## Zea mays LOC100280580 (Membrane steroid-binding protein 1) [B4FPD1]

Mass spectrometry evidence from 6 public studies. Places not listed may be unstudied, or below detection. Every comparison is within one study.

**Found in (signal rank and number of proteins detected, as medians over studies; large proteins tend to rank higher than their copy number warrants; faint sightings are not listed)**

• root — #590 of 3100 (2 studies, 250 to 930)
• leaf — #1100 of 1700 (1 study)

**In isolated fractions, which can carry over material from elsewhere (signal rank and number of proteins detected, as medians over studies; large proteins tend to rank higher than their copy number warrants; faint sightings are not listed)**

• root, soluble fraction — #83 of 1100 (1 study)
• leaf, depleted of abundant proteins — #300 of 2100 (1 study)
• root apoplast, apoplastic fluid — #230 of 1200 (1 study)

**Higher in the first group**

• drought (10 days) vs well-watered, in inbred B73 — RuBisCO-depleted leaf extracts of maize inbred B73 — 1.6x (n=3)